Drosophila melanogaster fln (Flightin) [P35554]

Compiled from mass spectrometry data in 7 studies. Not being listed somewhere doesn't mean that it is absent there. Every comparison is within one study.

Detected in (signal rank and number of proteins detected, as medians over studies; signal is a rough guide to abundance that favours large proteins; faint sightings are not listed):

flight muscle	rank 51 of 2200 (1 study)
whole body	rank 58 of 2500 (4 studies, 20 to 73)
head	rank 1400 of 5800 (2 studies, 1200 to 1700)

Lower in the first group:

salm knockdown vs wild type, in indirect flight muscles of adult Drosophila melanogaster: 4x (n=2)
germ-free vs conventionally reared, in whole Drosophila melanogaster flies: 1.6x (n=3)

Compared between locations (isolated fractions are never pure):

jump muscle vs flight muscle, in Drosophila melanogaster: 18x lower (n=2)